## Tcea1 – Transcription elongation factor A protein 1 in Mus musculus (entries 1 to 217 of 434)

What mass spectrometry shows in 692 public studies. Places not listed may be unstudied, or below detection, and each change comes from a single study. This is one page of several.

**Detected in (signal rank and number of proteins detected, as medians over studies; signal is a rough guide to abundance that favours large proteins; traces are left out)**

* E0771 cells  rank 220 of 6000 (1 study)
* pancreatic cancer organoids  rank 240 of 5100 (1 study)
* pluripotent stem cells  rank 420 of 7000 (1 study)
* femur  rank 410 of 6200 (1 study)
* spleen B cells  rank 420 of 5900 (2 studies, 350 to 480)
* CGR8 cells  rank 470 of 6000 (1 study)
* marginal zone B cells  rank 460 of 4900 (1 study)
* splenic marginal zone B cells  rank 460 of 4900 (1 study)
* neural retina  rank 530 of 6200 (2 studies, 480 to 580)
* activated B cells  rank 600 of 7800 (2 studies, 560 to 640)
* forearm bone  rank 540 of 6400 (1 study)
* pelvis  rank 540 of 6100 (1 study)
* preMegE bone marrow progenitors  rank 460 of 4200 (1 study)
* gastruloids  rank 500 of 5000 (1 study)
* BMA3.1A7 cells  rank 530 of 5500 (1 study)
* MEF cells  rank 510 of 5100 (1 study)
* neocortex  rank 520 of 5100 (1 study)
* MutuDC cells  rank 590 of 6400 (1 study)
* pancreatic cancer cells  rank 640 of 7100 (1 study)
* rod photoreceptors  rank 250 of 1100 (1 study)
* Th2 cells  rank 670 of 7200 (2 studies, 580 to 760)
* embryonic stem cells  rank 560 of 4900 (26 studies, middle half 440 to 760)
* preCFU-E bone marrow progenitors  rank 530 of 4400 (1 study)
* lymph node T cells  rank 670 of 7000 (1 study)
* neuroblastoma tumor  rank 730 of 8200 (2 studies, 620 to 850)
* CD4+ T cells  rank 640 of 6100 (9 studies, middle half 530 to 710)
* CD8+ T cells  rank 670 of 6500 (15 studies, middle half 600 to 940)
* head  rank 630 of 5800 (1 study)
* naive CD4+ T cells  rank 490 of 3500 (4 studies, 280 to 580)
* blood myeloid cells  rank 650 of 6000 (1 study)
* peritoneal exudate cells  rank 580 of 4700 (1 study)
* LLC cells  rank 620 of 5500 (1 study)
* MPC3 cells  rank 430 of 2500 (1 study)
* induced regulatory T cells  rank 540 of 3800 (1 study)
* spinal cord stem cell cultures  rank 620 of 4900 (1 study)
* blood progenitor cells  rank 800 of 8300 (1 study)
* activated CD4+ T cells  rank 610 of 4600 (2 studies, 460 to 750)
* IMG microglial cells  rank 790 of 7700 (2 studies, 610 to 970)
* embryonic cerebral cortex  rank 710 of 6200 (2 studies, 600 to 830)
* cone photoreceptors  rank 300 of 1100 (1 study)
* inhibitory forebrain neurons  rank 560 of 3800 (1 study)
* B16 cells  rank 700 of 5600 (1 study)
* bone marrow pro/pre-B cells  rank 600 of 4200 (1 study)
* spleen T cells  rank 540 of 3300 (1 study)
* NIH-3T3 cells  rank 650 of 4900 (7 studies, 320 to 840)
* posterior presomitic mesoderm  rank 830 of 7400 (1 study)
* spleen  rank 750 of 6100 (13 studies, middle half 580 to 880)
* B16-F10 cells  rank 830 of 7400 (1 study)
* CLU177 cells  rank 630 of 4100 (1 study)
* splenic CD4+ T cells  rank 410 of 1700 (1 study)
* Pfa1 cells  rank 650 of 4100 (1 study)
* pre-B cells  rank 560 of 3000 (2 studies, 260 to 850)
* lineage-negative bone marrow cells  rank 640 of 4000 (1 study)
* somites  rank 890 of 7500 (1 study)
* forebrain excitatory neurons  rank 700 of 4700 (1 study)
* retinal progenitor cells  rank 710 of 4700 (1 study)
* BV-2 cells  rank 800 of 6000 (5 studies, 340 to 1200)
* anterior presomitic mesoderm  rank 910 of 7500 (1 study)
* Hoxb8-FL cells  rank 540 of 2600 (1 study)
* ML-1 cells  rank 890 of 7000 (1 study)
* LM3 cells  rank 810 of 5800 (1 study)
* naive CD8+ T cells  rank 740 of 4700 (2 studies, 360 to 1100)
* thymus  rank 950 of 7800 (3 studies, 660 to 1300)
* spermatocytes  rank 900 of 7000 (1 study)
* Hoxb8 progenitor cells  rank 740 of 4800 (1 study)
* Neuro-2a cells  rank 780 of 5200 (4 studies, 640 to 910)
* microglia  rank 840 of 6000 (9 studies, middle half 510 to 1000)
* tenocytes  rank 860 of 6200 (1 study)
* Th17 cells  rank 740 of 4600 (2 studies, 540 to 940)
* peritoneal mast cells  rank 750 of 4700 (1 study)
* cancer-associated fibroblasts  rank 820 of 5500 (1 study)
* lung adenocarcinoma cells  rank 820 of 5500 (1 study)
* RAW264.7 cells  rank 790 of 5100 (4 studies, 660 to 830)
* J774A.1 cells  rank 860 of 5900 (1 study)
* immortalized bone marrow-derived macrophages  rank 740 of 4400 (5 studies, 480 to 2800)
* cortical neurons (Mus musculus with West Nile virus)  rank 780 of 4800 (1 study)
* retina  rank 620 of 3000 (16 studies, middle half 470 to 690)
* TtT/GF cells  rank 500 of 2000 (1 study)
* cytotoxic T cells  rank 920 of 6600 (5 studies, 810 to 1100)
* Renca cells  rank 350 of 920 (1 study)
* NSC-34 cells  rank 930 of 6300 (1 study)
* C2C12 cells  rank 910 of 6100 (2 studies, 760 to 1100)
* B cells  rank 920 of 6000 (3 studies, 360 to 1600)
* natural killer cells  rank 800 of 4600 (2 studies, 760 to 840)
* embryo  rank 880 of 5400 (2 studies, 630 to 1100)
* late 1-cell embryo  rank 870 of 5200 (2 studies, 790 to 950)
* Ba/F3 cells  rank 840 of 4900 (3 studies, 810 to 1100)
* mammary tumor cells  rank 640 of 2800 (2 studies, 530 to 740)
* forebrain  rank 1100 of 7600 (1 study)
* muscle stem cells  rank 950 of 5900 (2 studies, 880 to 1000)
* mast cells  rank 1000 of 6600 (1 study)
* small cell lung cancer cells  rank 940 of 5700 (1 study)
* MH22a cells  rank 990 of 6300 (1 study)
* calvaria  rank 840 of 4600 (1 study)
* bone marrow monocytes  rank 810 of 4100 (1 study)
* activated splenocytes  rank 900 of 5000 (1 study)
* Pfa1 embryonic fibroblasts  rank 560 of 1900 (1 study)
* blastocyst  rank 840 of 4200 (5 studies, 500 to 960)
* pancreatic epithelial cells  rank 960 of 5400 (1 study)
* ovary  rank 1100 of 6900 (2 studies, 870 to 1300)
* peritoneal macrophages  rank 1100 of 6800 (1 study)
* AML12 cells  rank 850 of 4100 (3 studies, 750 to 980)
* muscle satellite cells  rank 690 of 2700 (1 study)
* embryonic fibroblasts  rank 930 of 4800 (26 studies, middle half 750 to 1200)
* mIMCD-3 cells  rank 960 of 5100 (2 studies, 860 to 1100)
* Hepa 1-6 cells  rank 1100 of 6100 (2 studies, 940 to 1200)
* T cells  rank 970 of 5100 (4 studies, 610 to 1300)
* kidney medullary cells  rank 900 of 4200 (1 study)
* large intestine  rank 1200 of 7300 (1 study)
* renal proximal tubule cells  rank 630 of 2000 (1 study)
* bone marrow  rank 960 of 4400 (4 studies, 650 to 1600)
* hematopoietic progenitor cells  rank 1200 of 6600 (1 study)
* cortical GFP-negative cells  rank 910 of 3900 (2 studies, 880 to 940)
* MII oocytes  rank 1000 of 5200 (3 studies, 1000 to 1400)
* granulosa cells  rank 820 of 3200 (1 study)
* intestine  rank 1100 of 6000 (4 studies, 720 to 1700)
* neural progenitor cells  rank 710 of 2400 (3 studies, 400 to 730)
* splenic red pulp macrophages  rank 1200 of 6400 (1 study)
* NCU10K cells  rank 880 of 3600 (1 study)
* late 2-cell embryo  rank 1100 of 5200 (2 studies, 1000 to 1100)
* spinal cord neural stem cells  rank 1100 of 5400 (1 study)
* fibroblasts  rank 1200 of 6400 (2 studies, 750 to 1700)
* hepatoma cells  rank 1400 of 8600 (1 study)
* neural stem cells  rank 960 of 4000 (3 studies, 670 to 1100)
* embryo head  rank 1300 of 7400 (1 study)
* 3T3-L1 adipocytes  rank 830 of 3000 (1 study)
* midbrain  rank 1100 of 5100 (1 study)
* bone marrow inflammatory monocytes  rank 1200 of 6700 (1 study)
* leukemia stem cells  rank 1200 of 6100 (2 studies, 600 to 1800)
* bEnd.3 cells  rank 1100 of 5300 (2 studies, 1100 to 1200)
* KPK cells  rank 950 of 3700 (1 study)
* liver sinusoidal endothelial cells  rank 1300 of 6500 (1 study)
* 1-cell embryo  rank 710 of 2000 (2 studies, 540 to 870)
* glomerular endothelial cells  rank 1000 of 4000 (1 study)
* intestinal organoids  rank 1100 of 4600 (3 studies, 990 to 1500)
* synovial fluid cells  rank 890 of 3100 (1 study)
* alveolar type 2 cells  rank 980 of 3700 (1 study)
* blood basophils  rank 970 of 3700 (1 study)
* tail tendon  rank 770 of 2300 (1 study)
* RIL-175 cells  rank 700 of 1900 (1 study)
* paw skin  rank 1300 of 6900 (2 studies, 1300 to 1400)
* cortical cultures  rank 830 of 2700 (2 studies, 380 to 1300)
* 4-cell embryo  rank 970 of 3600 (2 studies, 630 to 1300)
* colonic mucus  rank 630 of 1500 (1 study)
* lung neutrophils  rank 1000 of 4000 (2 studies, 880 to 1200)
* reticulocytes  rank 730 of 2000 (1 study)
* dorsal root ganglion macrophages  rank 710 of 1900 (1 study)
* cardiac outflow tract  rank 1300 of 6200 (1 study)
* preosteoclasts  rank 1200 of 5600 (1 study)
* AML cells  rank 1300 of 5600 (1 study)
* 2-cell embryo  rank 720 of 1800 (2 studies, 680 to 770)
* 8-cell embryo  rank 830 of 2400 (3 studies, 680 to 1300)
* skin fibroblasts  rank 1200 of 5400 (1 study)
* T-cell blasts  rank 1100 of 4100 (1 study)
* pancreatic islets  rank 1300 of 5900 (5 studies, 950 to 2300)
* γδT17 cells  rank 1300 of 6100 (1 study)
* Paneth cells  rank 1200 of 4600 (1 study)
* small intestine  rank 1300 of 6000 (2 studies, 740 to 1900)
* kidney glomerulus  rank 1600 of 8800 (1 study)
* cerebellum  rank 1200 of 4500 (10 studies, middle half 1100 to 1300)
* Paneth cells (Mus musculus with Salmonella enterica)  rank 1200 of 4600 (1 study)
* diaphragm  rank 1400 of 6100 (1 study)
* dentate gyrus granule cell layer  rank 1100 of 3700 (1 study)
* podocytes  rank 1300 of 5500 (2 studies, 980 to 1600)
* mini-oocytes  rank 1400 of 6000 (1 study)
* oocytes and preimplantation embryos  rank 910 of 2600 (1 study)
* glomeruli  rank 1800 of 9700 (1 study)
* abscess interface (Mus musculus with Staphylococcus aureus)  rank 850 of 2200 (1 study)
* immortalized macrophages  rank 1100 of 3400 (2 studies, 920 to 1200)
* macrophages  rank 1400 of 5500 (2 studies, 1100 to 1700)
* iKras PDAC cells  rank 1300 of 5100 (1 study)
* C2C12 myoblasts  rank 770 of 1700 (1 study)
* fetal liver HSPCs  rank 1100 of 3800 (1 study)
* bone marrow-derived macrophages  rank 1300 of 5100 (11 studies, middle half 1100 to 1500)
* kidney abscess (Mus musculus with Staphylococcus aureus)  rank 850 of 2100 (1 study)
* RAW264.7 cells (Mus musculus with Streptococcus suis)  rank 1000 of 2800 (1 study)
* spermatogonia  rank 1500 of 5900 (2 studies)
* morula  rank 940 of 2400 (4 studies, 700 to 1200)
* jejunum  rank 1400 of 5400 (3 studies, 1100 to 3400)
* cortical cultures (Mus musculus with Human alphaherpesvirus 1)  rank 1200 of 4100 (1 study)
* primary myoblasts  rank 1400 of 5000 (2 studies, 1000 to 1800)
* testis  rank 1600 of 6600 (6 studies, 1200 to 2000)
* stomach  rank 1700 of 7700 (3 studies, 1500 to 1800)
* visceral adipose tissue  rank 1600 of 6300 (2 studies, 1500 to 1600)
* cultured microglia  rank 1700 of 7000 (1 study)
* olfactory bulb  rank 1200 of 3600 (3 studies, 920 to 1500)
* Hoxb8-derived macrophages  rank 1400 of 5100 (2 studies, 1300 to 1500)
* lung  rank 1500 of 5700 (18 studies, middle half 1400 to 1800)
* bone marrow neutrophils  rank 1300 of 4000 (3 studies, 840 to 1600)
* peripheral nerve  rank 1100 of 2900 (1 study)
* lung fibroblasts  rank 1700 of 7100 (1 study)
* calvarial osteoblasts  rank 1400 of 4800 (1 study)
* cortical neurons  rank 1500 of 5200 (8 studies, middle half 1000 to 1700)
* pancreas  rank 1700 of 7000 (3 studies, 1300 to 2000)
* KP-1 cells  rank 1300 of 3600 (1 study)
* primary hepatocytes  rank 1500 of 4900 (2 studies, 740 to 2200)
* small intestine epithelium  rank 1400 of 4200 (2 studies, 1300 to 1400)
* GT1-7 cells  rank 1300 of 3700 (1 study)
* primary neurons  rank 2000 of 9200 (1 study)
* sublingual gland  rank 1300 of 3900 (1 study)
* lens  rank 1200 of 3100 (2 studies, 1100 to 1300)
* cochlea  rank 820 of 1500 (1 study)
* activated T cells  rank 1000 of 2300 (1 study)
* hematopoietic stem cells  rank 840 of 1500 (3 studies, 360 to 1300)
* forepaw  rank 1300 of 3500 (1 study)
* sciatic nerve  rank 1800 of 6400 (5 studies, 1000 to 1900)
* prefrontal cortex  rank 1700 of 5600 (4 studies, 1000 to 2300)
* bone marrow-derived dendritic cells  rank 1300 of 3200 (1 study)
* metaphase II oocytes  rank 920 of 1600 (1 study)
* subcutaneous adipose tissue  rank 1800 of 6200 (2 studies, 1700 to 1900)
* lung tumor-derived cells  rank 980 of 1800 (1 study)
* glomerulus  rank 1500 of 4200 (5 studies, 980 to 2400)
* Hoxb8-derived neutrophils  rank 1500 of 3900 (1 study)
* kidney cortex  rank 990 of 1800 (1 study)
* thoracic aorta  rank 2100 of 7900 (1 study)
* colon epithelial cells  rank 1800 of 5800 (4 studies, 990 to 3200)
* dorsal root ganglion  rank 2100 of 7900 (3 studies, 1300 to 2800)